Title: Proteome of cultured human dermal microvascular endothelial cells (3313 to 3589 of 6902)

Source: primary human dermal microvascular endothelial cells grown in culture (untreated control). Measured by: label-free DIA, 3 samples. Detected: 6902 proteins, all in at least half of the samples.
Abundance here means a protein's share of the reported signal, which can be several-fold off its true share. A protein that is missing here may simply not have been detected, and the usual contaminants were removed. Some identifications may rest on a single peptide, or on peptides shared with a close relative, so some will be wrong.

{"gene": "COMMD7", "protein_name": "COMM domain-containing protein 7", "share (ppm)": 32}
{"gene": "SDF2", "protein_name": "Stromal cell-derived factor 2", "share (ppm)": 32}
{"gene": "MGST1", "protein_name": "Microsomal glutathione S-transferase 1", "share (ppm)": 32}
{"gene": "RDH13", "protein_name": "Retinol dehydrogenase 13", "share (ppm)": 32}
{"gene": "OTULINL", "protein_name": "Inactive ubiquitin thioesterase OTULINL", "share (ppm)": 32}
{"gene": "PTGR3", "protein_name": "Prostaglandin reductase 3", "share (ppm)": 32}
{"gene": "IFIT5", "protein_name": "Interferon-induced protein with tetratricopeptide repeats 5", "share (ppm)": 32}
{"gene": "UBE4B", "protein_name": "Ubiquitin conjugation factor E4 B", "share (ppm)": 32}
{"gene": "TAB1", "protein_name": "TGF-beta-activated kinase 1 and MAP3K7-binding protein 1", "share (ppm)": 32}
{"gene": "GTF2H2", "protein_name": "General transcription factor IIH subunit 2", "share (ppm)": 32}
{"gene": "SEC63", "protein_name": "Translocation protein SEC63 homolog", "share (ppm)": 32}
{"gene": "CLCC1", "protein_name": "Chloride channel CLIC-like protein 1", "share (ppm)": 32}
{"gene": "RETSAT", "protein_name": "All-trans-retinol 13,14-reductase", "share (ppm)": 32}
{"gene": "WDR5", "protein_name": "WD repeat-containing protein 5", "share (ppm)": 32}
{"gene": "ADA", "protein_name": "Adenosine deaminase", "share (ppm)": 32}
{"gene": "DTNBP1", "protein_name": "Dysbindin", "share (ppm)": 32}
{"gene": "TOPORS", "protein_name": "E3 ubiquitin-protein ligase Topors", "share (ppm)": 32}
{"gene": "ELOVL7", "protein_name": "Very long chain fatty acid elongase 7", "share (ppm)": 32}
{"gene": "MED15", "protein_name": "Mediator of RNA polymerase II transcription subunit 15", "share (ppm)": 32}
{"gene": "NDE1", "protein_name": "Nuclear distribution protein nudE homolog 1", "share (ppm)": 32}
{"gene": "UFM1", "protein_name": "Ubiquitin-fold modifier 1", "share (ppm)": 32}
{"gene": "SPC24", "protein_name": "Kinetochore protein Spc24", "share (ppm)": 32}
{"gene": "KIF3A", "protein_name": "Kinesin-like protein KIF3A", "share (ppm)": 32}
{"gene": "NDUFB9", "protein_name": "NADH dehydrogenase [ubiquinone] 1 beta subcomplex subunit 9", "share (ppm)": 32}
{"gene": "AP2A2", "protein_name": "AP-2 complex subunit alpha-2", "share (ppm)": 32}
{"gene": "FAM91A1", "protein_name": "Protein FAM91A1", "share (ppm)": 32}
{"gene": "PGM2L1", "protein_name": "Glucose 1,6-bisphosphate synthase", "share (ppm)": 32}
{"gene": "CKAP4", "protein_name": "Cytoskeleton-associated protein 4", "share (ppm)": 32}
{"gene": "RASAL2", "protein_name": "Ras GTPase-activating protein nGAP", "share (ppm)": 32}
{"gene": "SLFN11", "protein_name": "Schlafen family member 11", "share (ppm)": 32}
{"gene": "RNF14", "protein_name": "E3 ubiquitin-protein ligase RNF14", "share (ppm)": 32}
{"gene": "MPG", "protein_name": "DNA-3-methyladenine glycosylase", "share (ppm)": 32}
{"gene": "CWC22", "protein_name": "Pre-mRNA-splicing factor CWC22 homolog", "share (ppm)": 32}
{"gene": "UCKL1", "protein_name": "Uridine-cytidine kinase-like 1", "share (ppm)": 32}
{"gene": "CHMP1B", "protein_name": "Charged multivesicular body protein 1b", "share (ppm)": 32}
{"gene": "TAF4", "protein_name": "Transcription initiation factor TFIID subunit 4", "share (ppm)": 32}
{"gene": "SSH3", "protein_name": "Protein phosphatase Slingshot homolog 3", "share (ppm)": 32}
{"gene": "RNF5", "protein_name": "E3 ubiquitin-protein ligase RNF5", "share (ppm)": 32}
{"gene": "ABCC4", "protein_name": "ATP-binding cassette sub-family C member 4", "share (ppm)": 32}
{"gene": "QPCTL", "protein_name": "Glutaminyl-peptide cyclotransferase-like protein", "share (ppm)": 32}
{"gene": "NRM", "protein_name": "Nurim", "share (ppm)": 32}
{"gene": "DMAC1", "protein_name": "Distal membrane-arm assembly complex protein 1", "share (ppm)": 32}
{"gene": "GNPNAT1", "protein_name": "Glucosamine 6-phosphate N-acetyltransferase", "share (ppm)": 32}
{"gene": "TFCP2", "protein_name": "Alpha-globin transcription factor CP2", "share (ppm)": 32}
{"gene": "AQR", "protein_name": "RNA helicase aquarius", "share (ppm)": 32}
{"gene": "XRCC4", "protein_name": "DNA repair protein XRCC4", "share (ppm)": 32}
{"gene": "TCP11L1", "protein_name": "T-complex protein 11-like protein 1", "share (ppm)": 32}
{"gene": "AP1S1", "protein_name": "AP-1 complex subunit sigma-1A", "share (ppm)": 32}
{"gene": "EXOC1", "protein_name": "Exocyst complex component 1", "share (ppm)": 32}
{"gene": "PEA15", "protein_name": "Astrocytic phosphoprotein PEA-15", "share (ppm)": 32}
{"gene": "SPAG7", "protein_name": "Sperm-associated antigen 7", "share (ppm)": 32}
{"gene": "JMJD6", "protein_name": "Bifunctional arginine demethylase and lysyl-hydroxylase JMJD6", "share (ppm)": 32}
{"gene": "KIN", "protein_name": "DNA/RNA-binding protein KIN17", "share (ppm)": 32}
{"gene": "TOM1L2", "protein_name": "TOM1-like protein 2", "share (ppm)": 32}
{"gene": "USP15", "protein_name": "Ubiquitin carboxyl-terminal hydrolase 15", "share (ppm)": 32}
{"gene": "SENP1", "protein_name": "Sentrin-specific protease 1", "share (ppm)": 32}
{"gene": "UBQLN2", "protein_name": "Ubiquilin-2", "share (ppm)": 32}
{"gene": "SDCBP", "protein_name": "Syntenin-1", "share (ppm)": 31}
{"gene": "C9orf78", "protein_name": "Splicing factor C9orf78", "share (ppm)": 31}
{"gene": "RBMS2", "protein_name": "RNA-binding motif, single-stranded-interacting protein 2", "share (ppm)": 31}
{"gene": "SLBP", "protein_name": "Histone RNA hairpin-binding protein", "share (ppm)": 31}
{"gene": "PHKB", "protein_name": "Phosphorylase b kinase regulatory subunit beta", "share (ppm)": 31}
{"gene": "UTP6", "protein_name": "U3 small nucleolar RNA-associated protein 6 homolog", "share (ppm)": 31}
{"gene": "LTN1", "protein_name": "E3 ubiquitin-protein ligase listerin", "share (ppm)": 31}
{"gene": "FBXO22", "protein_name": "F-box only protein 22", "share (ppm)": 31}
{"gene": "GATD3", "protein_name": "Glutamine amidotransferase-like class 1 domain-containing protein 3, mitochondrial", "share (ppm)": 31}
{"gene": "NRF1", "protein_name": "Nuclear respiratory factor 1", "share (ppm)": 31}
{"gene": "SLAIN2", "protein_name": "SLAIN motif-containing protein 2", "share (ppm)": 31}
{"gene": "BAZ1A", "protein_name": "Bromodomain adjacent to zinc finger domain protein 1A", "share (ppm)": 31}
{"gene": "ARHGEF28", "protein_name": "Rho guanine nucleotide exchange factor 28", "share (ppm)": 31}
{"gene": "LYSMD2", "protein_name": "LysM and putative peptidoglycan-binding domain-containing protein 2", "share (ppm)": 31}
{"gene": "ANKLE2", "protein_name": "Ankyrin repeat and LEM domain-containing protein 2", "share (ppm)": 31}
{"gene": "NUSAP1", "protein_name": "Nucleolar and spindle-associated protein 1", "share (ppm)": 31}
{"gene": "PRC1", "protein_name": "Protein regulator of cytokinesis 1", "share (ppm)": 31}
{"gene": "BUD13", "protein_name": "BUD13 homolog", "share (ppm)": 31}
{"gene": "SPPL2A", "protein_name": "Signal peptide peptidase-like 2A", "share (ppm)": 31}
{"gene": "TMEM30A", "protein_name": "Cell cycle control protein 50A", "share (ppm)": 31}
{"gene": "SMG8", "protein_name": "Nonsense-mediated mRNA decay factor SMG8", "share (ppm)": 31}
{"gene": "CMTR1", "protein_name": "Cap-specific mRNA (nucleoside-2'-O-)-methyltransferase 1", "share (ppm)": 31}
{"gene": "NELFCD", "protein_name": "Negative elongation factor C/D", "share (ppm)": 31}
{"gene": "SMAD4", "protein_name": "Mothers against decapentaplegic homolog 4", "share (ppm)": 31}
{"gene": "BCKDK", "protein_name": "Branched-chain alpha-ketoacid dehydrogenase kinase", "share (ppm)": 31}
{"gene": "YTHDC1", "protein_name": "YTH domain-containing protein 1", "share (ppm)": 31}
{"gene": "TGFB1", "protein_name": "Transforming growth factor beta-1 proprotein", "share (ppm)": 31}
{"gene": "RABEP2", "protein_name": "Rab GTPase-binding effector protein 2", "share (ppm)": 31}
{"gene": "GNB1L", "protein_name": "Guanine nucleotide-binding protein subunit beta-like protein 1", "share (ppm)": 31}
{"gene": "IRAK1", "protein_name": "Interleukin-1 receptor-associated kinase 1", "share (ppm)": 31}
{"gene": "SLC6A6", "protein_name": "Sodium- and chloride-dependent taurine transporter", "share (ppm)": 31}
{"gene": "INTS13", "protein_name": "Integrator complex subunit 13", "share (ppm)": 31}
{"gene": "TAF9B", "protein_name": "Transcription initiation factor TFIID subunit 9B", "share (ppm)": 31}
{"gene": "SEC24B", "protein_name": "Protein transport protein Sec24B", "share (ppm)": 31}
{"gene": "MKRN2", "protein_name": "E3 ubiquitin-protein ligase makorin-2", "share (ppm)": 31}
{"gene": "PPP6R2", "protein_name": "Serine/threonine-protein phosphatase 6 regulatory subunit 2", "share (ppm)": 31}
{"gene": "RSL24D1", "protein_name": "Probable ribosome biogenesis protein RLP24", "share (ppm)": 31}
{"gene": "GMIP", "protein_name": "GEM-interacting protein", "share (ppm)": 31}
{"gene": "SRRM1", "protein_name": "Serine/arginine repetitive matrix protein 1", "share (ppm)": 31}
{"gene": "OSTC", "protein_name": "Oligosaccharyltransferase complex subunit OSTC", "share (ppm)": 31}
{"gene": "SCYL2", "protein_name": "SCY1-like protein 2", "share (ppm)": 31}
{"gene": "ATRAID", "protein_name": "All-trans retinoic acid-induced differentiation factor", "share (ppm)": 31}
{"gene": "TRAPPC2L", "protein_name": "Trafficking protein particle complex subunit 2-like protein", "share (ppm)": 31}
{"gene": "FAM177A1", "protein_name": "Protein FAM177A1", "share (ppm)": 31}
{"gene": "SPTLC2", "protein_name": "Serine palmitoyltransferase 2", "share (ppm)": 31}
{"gene": "NHSL1", "protein_name": "NHS-like protein 1", "share (ppm)": 31}
{"gene": "ARGLU1", "protein_name": "Arginine and glutamate-rich protein 1", "share (ppm)": 31}
{"gene": "NUCB2", "protein_name": "Nucleobindin-2", "share (ppm)": 31}
{"gene": "PBRM1", "protein_name": "Protein polybromo-1", "share (ppm)": 31}
{"gene": "POLD2", "protein_name": "DNA polymerase delta subunit 2", "share (ppm)": 31}
{"gene": "EDC3", "protein_name": "Enhancer of mRNA-decapping protein 3", "share (ppm)": 31}
{"gene": "COIL", "protein_name": "Coilin", "share (ppm)": 31}
{"gene": "RNF213", "protein_name": "E3 ubiquitin-protein ligase RNF213", "share (ppm)": 31}
{"gene": "ARID2", "protein_name": "AT-rich interactive domain-containing protein 2", "share (ppm)": 31}
{"gene": "SDHAF2", "protein_name": "Succinate dehydrogenase assembly factor 2, mitochondrial", "share (ppm)": 31}
{"gene": "SMARCC2", "protein_name": "SWI/SNF complex subunit SMARCC2", "share (ppm)": 31}
{"gene": "COL4A2", "protein_name": "Collagen alpha-2(IV) chain", "share (ppm)": 31}
{"gene": "PTRHD1", "protein_name": "Putative peptidyl-tRNA hydrolase PTRHD1", "share (ppm)": 31}
{"gene": "NIP7", "protein_name": "60S ribosome subunit biogenesis protein NIP7 homolog", "share (ppm)": 31}
{"gene": "PPP2R5C", "protein_name": "Serine/threonine-protein phosphatase 2A 56 kDa regulatory subunit gamma isoform", "share (ppm)": 31}
{"gene": "IVD", "protein_name": "Isovaleryl-CoA dehydrogenase, mitochondrial", "share (ppm)": 31}
{"gene": "DNPH1", "protein_name": "5-hydroxymethyl-dUMP N-hydrolase", "share (ppm)": 31}
{"gene": "SLC25A12", "protein_name": "Electrogenic aspartate/glutamate antiporter SLC25A12, mitochondrial", "share (ppm)": 30}
{"gene": "GGPS1", "protein_name": "Geranylgeranyl pyrophosphate synthase", "share (ppm)": 30}
{"gene": "PPIL3", "protein_name": "Peptidyl-prolyl cis-trans isomerase-like 3", "share (ppm)": 30}
{"gene": "ALCAM", "protein_name": "CD166 antigen", "share (ppm)": 30}
{"gene": "DDB2", "protein_name": "DNA damage-binding protein 2", "share (ppm)": 30}
{"gene": "PPP1R10", "protein_name": "Serine/threonine-protein phosphatase 1 regulatory subunit 10", "share (ppm)": 30}
{"gene": "FNDC3B", "protein_name": "Fibronectin type III domain-containing protein 3B", "share (ppm)": 30}
{"gene": "CSNK1G3", "protein_name": "Casein kinase I isoform gamma-3", "share (ppm)": 30}
{"gene": "DDX52", "protein_name": "Probable ATP-dependent RNA helicase DDX52", "share (ppm)": 30}
{"gene": "SNAPIN", "protein_name": "SNARE-associated protein Snapin", "share (ppm)": 30}
{"gene": "GTF3C1", "protein_name": "General transcription factor 3C polypeptide 1", "share (ppm)": 30}
{"gene": "GLYR1", "protein_name": "Cytokine-like nuclear factor N-PAC", "share (ppm)": 30}
{"gene": "VPS18", "protein_name": "Vacuolar protein sorting-associated protein 18 homolog", "share (ppm)": 30}
{"gene": "CAMSAP3", "protein_name": "Calmodulin-regulated spectrin-associated protein 3", "share (ppm)": 30}
{"gene": "THOC5", "protein_name": "THO complex subunit 5", "share (ppm)": 30}
{"gene": "SRGAP1", "protein_name": "SLIT-ROBO Rho GTPase-activating protein 1", "share (ppm)": 30}
{"gene": "MCFD2", "protein_name": "Multiple coagulation factor deficiency protein 2", "share (ppm)": 30}
{"gene": "ARFIP1", "protein_name": "Arfaptin-1", "share (ppm)": 30}
{"gene": "HIKESHI", "protein_name": "Protein Hikeshi", "share (ppm)": 30}
{"gene": "STAM", "protein_name": "Signal transducing adapter molecule 1", "share (ppm)": 30}
{"gene": "PAPSS2", "protein_name": "Bifunctional 3'-phosphoadenosine 5'-phosphosulfate synthase 2", "share (ppm)": 30}
{"gene": "ZC2HC1A", "protein_name": "Zinc finger C2HC domain-containing protein 1A", "share (ppm)": 30}
{"gene": "FNBP4", "protein_name": "Formin-binding protein 4", "share (ppm)": 30}
{"gene": "TRIP11", "protein_name": "Thyroid receptor-interacting protein 11", "share (ppm)": 30}
{"gene": "GSTT2B", "protein_name": "Glutathione S-transferase theta-2B", "share (ppm)": 30}
{"gene": "GNAQ", "protein_name": "Guanine nucleotide-binding protein G(q) subunit alpha", "share (ppm)": 30}
{"gene": "CHM", "protein_name": "Rab proteins geranylgeranyltransferase component A 1", "share (ppm)": 30}
{"gene": "NAGA", "protein_name": "Alpha-N-acetylgalactosaminidase", "share (ppm)": 30}
{"gene": "GALNT7", "protein_name": "N-acetylgalactosaminyltransferase 7", "share (ppm)": 30}
{"gene": "WDR26", "protein_name": "WD repeat-containing protein 26", "share (ppm)": 30}
{"gene": "POLB", "protein_name": "DNA polymerase beta", "share (ppm)": 30}
{"gene": "EHBP1", "protein_name": "EH domain-binding protein 1", "share (ppm)": 30}
{"gene": "ZNHIT2", "protein_name": "Zinc finger HIT domain-containing protein 2", "share (ppm)": 30}
{"gene": "ARL4C", "protein_name": "ADP-ribosylation factor-like protein 4C", "share (ppm)": 30}
{"gene": "RAPH1", "protein_name": "Ras-associated and pleckstrin homology domains-containing protein 1", "share (ppm)": 30}
{"gene": "MYO5A", "protein_name": "Unconventional myosin-Va", "share (ppm)": 30}
{"gene": "LARP7", "protein_name": "La-related protein 7", "share (ppm)": 30}
{"gene": "SUMO2", "protein_name": "Small ubiquitin-related modifier 2", "share (ppm)": 30}
{"gene": "TRMT1", "protein_name": "tRNA (guanine(26)-N(2))-dimethyltransferase", "share (ppm)": 30}
{"gene": "CRNKL1", "protein_name": "Crooked neck-like protein 1", "share (ppm)": 30}
{"gene": "SCAF11", "protein_name": "Protein SCAF11", "share (ppm)": 30}
{"gene": "MED20", "protein_name": "Mediator of RNA polymerase II transcription subunit 20", "share (ppm)": 30}
{"gene": "TMED2", "protein_name": "Transmembrane emp24 domain-containing protein 2", "share (ppm)": 30}
{"gene": "CDK7", "protein_name": "Cyclin-dependent kinase 7", "share (ppm)": 30}
{"gene": "DLG5", "protein_name": "Disks large homolog 5", "share (ppm)": 30}
{"gene": "NDUFB6", "protein_name": "NADH dehydrogenase [ubiquinone] 1 beta subcomplex subunit 6", "share (ppm)": 30}
{"gene": "EI24", "protein_name": "Etoposide-induced protein 2.4 homolog", "share (ppm)": 30}
{"gene": "VPS13C", "protein_name": "Intermembrane lipid transfer protein VPS13C", "share (ppm)": 30}
{"gene": "RRP7A", "protein_name": "Ribosomal RNA-processing protein 7 homolog A", "share (ppm)": 30}
{"gene": "MSTO1", "protein_name": "Protein misato homolog 1", "share (ppm)": 30}
{"gene": "EPS8", "protein_name": "Epidermal growth factor receptor kinase substrate 8", "share (ppm)": 30}
{"gene": "GTSE1", "protein_name": "G2 and S phase-expressed protein 1", "share (ppm)": 30}
{"gene": "MCCC1", "protein_name": "Methylcrotonoyl-CoA carboxylase subunit alpha, mitochondrial", "share (ppm)": 30}
{"gene": "RAD51AP1", "protein_name": "RAD51-associated protein 1", "share (ppm)": 30}
{"gene": "PAXX", "protein_name": "Protein PAXX", "share (ppm)": 30}
{"gene": "CNOT4", "protein_name": "CCR4-NOT transcription complex subunit 4", "share (ppm)": 30}
{"gene": "PPP2R1B", "protein_name": "Serine/threonine-protein phosphatase 2A 65 kDa regulatory subunit A beta isoform", "share (ppm)": 30}
{"gene": "RBM42", "protein_name": "RNA-binding protein 42", "share (ppm)": 30}
{"gene": "RARS2", "protein_name": "Probable arginine--tRNA ligase, mitochondrial", "share (ppm)": 30}
{"gene": "CTNNAL1", "protein_name": "Alpha-catulin", "share (ppm)": 30}
{"gene": "CDC16", "protein_name": "Cell division cycle protein 16 homolog", "share (ppm)": 30}
{"gene": "RNGTT", "protein_name": "mRNA-capping enzyme", "share (ppm)": 30}
{"gene": "CHAC2", "protein_name": "Glutathione-specific gamma-glutamylcyclotransferase 2", "share (ppm)": 30}
{"gene": "PANK4", "protein_name": "4'-phosphopantetheine phosphatase", "share (ppm)": 30}
{"gene": "HYCC1", "protein_name": "Hyccin", "share (ppm)": 30}
{"gene": "INTS10", "protein_name": "Integrator complex subunit 10", "share (ppm)": 30}
{"gene": "SMAP2", "protein_name": "Stromal membrane-associated protein 2", "share (ppm)": 29}
{"gene": "CNOT3", "protein_name": "CCR4-NOT transcription complex subunit 3", "share (ppm)": 29}
{"gene": "PHC2", "protein_name": "Polyhomeotic-like protein 2", "share (ppm)": 29}
{"gene": "MRPL10", "protein_name": "Large ribosomal subunit protein uL10m", "share (ppm)": 29}
{"gene": "SNX15", "protein_name": "Sorting nexin-15", "share (ppm)": 29}
{"gene": "GPATCH4", "protein_name": "G-patch domain containing 4 (gene/pseudogene)", "share (ppm)": 29}
{"gene": "RIF1", "protein_name": "Telomere-associated protein RIF1", "share (ppm)": 29}
{"gene": "ENSG00000111780", "protein_name": "novel protein", "share (ppm)": 29}
{"gene": "RCN2", "protein_name": "Reticulocalbin-2", "share (ppm)": 29}
{"gene": "BLTP2", "protein_name": "Bridge-like lipid transfer protein family member 2", "share (ppm)": 29}
{"gene": "GNL2", "protein_name": "Nucleolar GTP-binding protein 2", "share (ppm)": 29}
{"gene": "RRP36", "protein_name": "Ribosomal RNA processing protein 36 homolog", "share (ppm)": 29}
{"gene": "USF2", "protein_name": "Upstream stimulatory factor 2", "share (ppm)": 29}
{"gene": "DPF2", "protein_name": "Zinc finger protein ubi-d4", "share (ppm)": 29}
{"gene": "RWDD4", "protein_name": "RWD domain-containing protein 4", "share (ppm)": 29}
{"gene": "MET", "protein_name": "Hepatocyte growth factor receptor", "share (ppm)": 29}
{"gene": "ENSG00000254692", "protein_name": "novel protein", "share (ppm)": 29}
{"gene": "GSK3B", "protein_name": "Glycogen synthase kinase-3 beta", "share (ppm)": 29}
{"gene": "TMBIM6", "protein_name": "Bax inhibitor 1", "share (ppm)": 29}
{"gene": "PCK2", "protein_name": "Phosphoenolpyruvate carboxykinase [GTP], mitochondrial", "share (ppm)": 29}
{"gene": "METAP1", "protein_name": "Methionine aminopeptidase 1", "share (ppm)": 29}
{"gene": "SYNRG", "protein_name": "Synergin gamma", "share (ppm)": 29}
{"gene": "MED4", "protein_name": "Mediator of RNA polymerase II transcription subunit 4", "share (ppm)": 29}
{"gene": "TLE3", "protein_name": "Transducin-like enhancer protein 3", "share (ppm)": 29}
{"gene": "TRIM47", "protein_name": "E3 ubiquitin-protein ligase TRIM47", "share (ppm)": 29}
{"gene": "ARSA", "protein_name": "Arylsulfatase A", "share (ppm)": 29}
{"gene": "BABAM2", "protein_name": "BRISC and BRCA1-A complex member 2", "share (ppm)": 29}
{"gene": "BNIP1", "protein_name": "Vesicle transport protein SEC20", "share (ppm)": 29}
{"gene": "GADD45GIP1", "protein_name": "Large ribosomal subunit protein mL64", "share (ppm)": 29}
{"gene": "SLC7A11", "protein_name": "Cystine/glutamate transporter", "share (ppm)": 29}
{"gene": "SLC38A2", "protein_name": "Sodium-coupled neutral amino acid symporter 2", "share (ppm)": 29}
{"gene": "COX19", "protein_name": "Cytochrome c oxidase assembly protein COX19", "share (ppm)": 29}
{"gene": "RNF181", "protein_name": "E3 ubiquitin-protein ligase RNF181", "share (ppm)": 29}
{"gene": "GTF2E2", "protein_name": "Transcription initiation factor IIE subunit beta", "share (ppm)": 29}
{"gene": "PGK2", "protein_name": "Phosphoglycerate kinase 2", "share (ppm)": 29}
{"gene": "ARAF", "protein_name": "Serine/threonine-protein kinase A-Raf", "share (ppm)": 29}
{"gene": "VIRMA", "protein_name": "Protein virilizer homolog", "share (ppm)": 29}
{"gene": "ANO10", "protein_name": "Anoctamin-10", "share (ppm)": 29}
{"gene": "GOLGB1", "protein_name": "Golgin subfamily B member 1", "share (ppm)": 29}
{"gene": "SOWAHC", "protein_name": "Ankyrin repeat domain-containing protein SOWAHC", "share (ppm)": 29}
{"gene": "SARS2", "protein_name": "Serine--tRNA ligase, mitochondrial", "share (ppm)": 29}
{"gene": "CNOT9", "protein_name": "CCR4-NOT transcription complex subunit 9", "share (ppm)": 29}
{"gene": "TUT1", "protein_name": "Speckle targeted PIP5K1A-regulated poly(A) polymerase", "share (ppm)": 29}
{"gene": "SH3BP1", "protein_name": "SH3 domain-binding protein 1", "share (ppm)": 29}
{"gene": "ADPRS", "protein_name": "ADP-ribosylhydrolase ARH3", "share (ppm)": 29}
{"gene": "SBNO1", "protein_name": "Protein strawberry notch homolog 1", "share (ppm)": 29}
{"gene": "MPLKIP", "protein_name": "M-phase-specific PLK1-interacting protein", "share (ppm)": 29}
{"gene": "DAG1", "protein_name": "Dystroglycan 1", "share (ppm)": 29}
{"gene": "GTF2B", "protein_name": "Transcription initiation factor IIB", "share (ppm)": 29}
{"gene": "DNTTIP1", "protein_name": "Deoxynucleotidyltransferase terminal-interacting protein 1", "share (ppm)": 29}
{"gene": "DPH2", "protein_name": "2-(3-amino-3-carboxypropyl)histidine synthase subunit 2", "share (ppm)": 29}
{"gene": "TCAF1", "protein_name": "TRPM8 channel-associated factor 1", "share (ppm)": 29}
{"gene": "MPHOSPH10", "protein_name": "U3 small nucleolar ribonucleoprotein protein MPP10", "share (ppm)": 29}
{"gene": "DST", "protein_name": "Dystonin", "share (ppm)": 29}
{"gene": "GRIPAP1", "protein_name": "GRIP1-associated protein 1", "share (ppm)": 29}
{"gene": "RAD18", "protein_name": "E3 ubiquitin-protein ligase RAD18", "share (ppm)": 29}
{"gene": "AKAP9", "protein_name": "A-kinase anchor protein 9", "share (ppm)": 29}
{"gene": "NRBP1", "protein_name": "Nuclear receptor-binding protein", "share (ppm)": 29}
{"gene": "BORCS5", "protein_name": "BLOC-1-related complex subunit 5", "share (ppm)": 29}
{"gene": "IRAK2", "protein_name": "Interleukin-1 receptor-associated kinase-like 2", "share (ppm)": 29}
{"gene": "LYRM7", "protein_name": "Complex III assembly factor LYRM7", "share (ppm)": 29}
{"gene": "VHL", "protein_name": "von Hippel-Lindau disease tumor suppressor", "share (ppm)": 29}
{"gene": "NAA35", "protein_name": "N-alpha-acetyltransferase 35, NatC auxiliary subunit", "share (ppm)": 29}
{"gene": "PRCP", "protein_name": "Lysosomal Pro-X carboxypeptidase", "share (ppm)": 29}
{"gene": "SERPINE1", "protein_name": "Plasminogen activator inhibitor 1", "share (ppm)": 29}
{"gene": "PSMG3", "protein_name": "Proteasome assembly chaperone 3", "share (ppm)": 29}
{"gene": "RUFY1", "protein_name": "RUN and FYVE domain-containing protein 1", "share (ppm)": 29}
{"gene": "EIF4E2", "protein_name": "Eukaryotic translation initiation factor 4E type 2", "share (ppm)": 29}
{"gene": "HAUS5", "protein_name": "HAUS augmin-like complex subunit 5", "share (ppm)": 29}
{"gene": "CREBBP", "protein_name": "CREB-binding protein", "share (ppm)": 29}
{"gene": "SMYD5", "protein_name": "Protein-lysine N-trimethyltransferase SMYD5", "share (ppm)": 28}
{"gene": "VPS35L", "protein_name": "VPS35 endosomal protein-sorting factor-like", "share (ppm)": 28}
{"gene": "FECH", "protein_name": "Ferrochelatase, mitochondrial", "share (ppm)": 28}
{"gene": "MTMR12", "protein_name": "Myotubularin-related protein 12", "share (ppm)": 28}
{"gene": "SRPK2", "protein_name": "SRSF protein kinase 2", "share (ppm)": 28}
{"gene": "RAB4A", "protein_name": "Ras-related protein Rab-4A", "share (ppm)": 28}
{"gene": "UBE2S", "protein_name": "Ubiquitin-conjugating enzyme E2 S", "share (ppm)": 28}
{"gene": "UBE2G2", "protein_name": "Ubiquitin-conjugating enzyme E2 G2", "share (ppm)": 28}
{"gene": "DDRGK1", "protein_name": "DDRGK domain-containing protein 1", "share (ppm)": 28}
{"gene": "SEH1L", "protein_name": "Nucleoporin SEH1", "share (ppm)": 28}
{"gene": "EOGT", "protein_name": "EGF domain-specific O-linked N-acetylglucosamine transferase", "share (ppm)": 28}
{"gene": "YEATS4", "protein_name": "YEATS domain-containing protein 4", "share (ppm)": 28}
{"gene": "RBM26", "protein_name": "RNA-binding protein 26", "share (ppm)": 28}
{"gene": "SOAT1", "protein_name": "Sterol O-acyltransferase 1", "share (ppm)": 28}
{"gene": "NFATC2IP", "protein_name": "NFATC2-interacting protein", "share (ppm)": 28}
{"gene": "WIZ", "protein_name": "Protein Wiz", "share (ppm)": 28}
{"gene": "DVL1", "protein_name": "Segment polarity protein dishevelled homolog DVL-1", "share (ppm)": 28}
{"gene": "RLIG1", "protein_name": "RNA ligase 1", "share (ppm)": 28}
{"gene": "TMEM245", "protein_name": "Transmembrane protein 245", "share (ppm)": 28}
{"gene": "BICC1", "protein_name": "Protein bicaudal C homolog 1", "share (ppm)": 28}
{"gene": "SYDE1", "protein_name": "Rho GTPase-activating protein SYDE1", "share (ppm)": 28}
{"gene": "C17orf75", "protein_name": "Protein Njmu-R1", "share (ppm)": 28}